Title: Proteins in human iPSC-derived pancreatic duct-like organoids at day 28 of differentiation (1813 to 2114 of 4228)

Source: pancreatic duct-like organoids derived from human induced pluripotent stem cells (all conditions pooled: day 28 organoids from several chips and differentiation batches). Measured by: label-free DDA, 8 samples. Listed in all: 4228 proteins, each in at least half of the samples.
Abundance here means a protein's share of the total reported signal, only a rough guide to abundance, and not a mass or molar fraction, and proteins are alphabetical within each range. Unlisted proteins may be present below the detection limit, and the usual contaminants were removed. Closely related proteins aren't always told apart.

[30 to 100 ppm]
AADAC; ACACA; ACP1; ACSL3; ACTR10; AIP; ALDH4A1; ALG2; ANO10; AP1M2; AP1S1; AP2S1; AP3D1; APLP2; APOD; APPL1; AQR; ARHGEF16; ARID1A; ARPC1B; ARPC5L; ASMTL; ATAD1; ATG3; ATP12A; ATP5PF; ATP6V1D; AUP1.
B4GALT1; BACC1; BCAS2; BCL2L13; BCLAF1; BIN1; CADM1; CAST; CCN2; CD151; CD81; CD99; CDC5L; CDK2; CDKN2AIP; CDV3; CELF1; CERT1; CFTR; CHORDC1; CHP1; CLIC3; CLPTM1; CMAS; CNPY3; COA3; COL6A1; COMMD3.
COMMD9; CPSF7; CRMP1; CRTAP; CSK; CSNK2A2; CSTF1; CTSH; CYB5R1; DAG1; DBT; DCTN3; DCTN4; DERL1; DGAT1; DGLUCY; DICER1; DIPK2A; DKC1; DNAJC11; DNPEP; DUSP3; DYNLL2; ECHDC1; EHHADH; EIF2AK2; EIF4B; EMC2.
EMC7; EMD; ENDOD1; ERLEC1; ERLIN1; EXOC4; EXOC5; EXOC7; EXOG; EXOSC2; FBLN1; FERMT2; FOLH1; GAK; GALK1; GALNS; GAMT; GAPVD1; GDPD3; GFM1; GIPC1; GNG5; GNPNAT1; GOLGA2; GOSR2; GPX1; GRB2; GSTZ1.
GTF2F2; H1-10; HDAC1; HDHD2; HDHD5; HK2; HMOX2; HNMT; HTATSF1; IAH1; ILK; INF2; ITM2C; KLC4; KYAT3; LACTB; LAMTOR1; LARP1; LDLR; LIG3; LIN7C; LLGL2; LRRFIP1; LRSAM1; MAP1S; MAP2K2; METAP1; MICOS13.
MINPP1; MISP; MIX23; MMS19; MPI; MRPL44; MRPS22; MRPS23; MRPS24; MRPS7; MSI2; MT-ND4; MYADM; MYCBP; NAA50; NACA2; NCCRP1; NDUFA4; NDUFA8; NDUFC2; NDUFS5; NECTIN2; NELFA; NELFB; NFKB1; NME3; NMT1; NRDC.
NT5DC2; NTS; NUBP2; NUDCD1; NUDT3; NUDT9; NUP107; NUP214; NUP37; NUP62; OGA; P2RX4; PALM3; PARVA; PBRM1; PBXIP1; PCNP; PDE3A; PDLIM7; PEX14; PFDN4; PFDN6; PKP2; PLAA; PLBD1; PLS1; PMVK; PNKP.
PNN; POFUT2; POLR2E; PPIC; PPM1B; PPP1CA; PPP4R1; PPP4R3A; PPP6R3; PRKRA; PRPF40A; PSMD9; PTBP3; PTK7; PTPRF; RAB11B; RAB34; RAB35; RAB6D; RAB8A; RAD21; RAE1; RANBP3; RAP1B; RAP1GDS1; RBBP7; RBBP9; RBM39.
RBP2; RIC8A; RNASET2; ROCK1; RPL26; RPL32; RPL35; RPRD1B; RPS21; RPS6KA1; RRM1; SAFB; SCO1; SCYL2; SDHC; SEC23B; SEC24D; SEPTIN10; SERPINB5; SF3B6; SH3PXD2B; SKIC3; SLC12A7; SLC2A3; SLC30A1; SLC38A2; SLC44A1; SMARCA5.
SMARCB1; SMARCC1; SMARCE1; SNRPC; SNRPG; SNX12; SOD2; SPR; SPTBN2; SRPRA; SRPRB; STK39; STX12; SULT1B1; SUN1; SYMPK; TBL1XR1; TCAF1; THOP1; THRAP3; THUMPD1; THYN1; TIA1; TIMM13; TMEM167A; TMEM87A; TMTC3; TNKS1BP1.
TNPO2; TOM1; TOMM34; TOMM5; TOMM6; TXNDC12; UBE2V2; UBQLN1; UBXN4; UBXN7; UCHL3; UFD1; UROD; VAC14; VPS28; VPS33B; WDFY1; WDR11; XPO5; ZC3HAV1L; ZFR; ZNF326.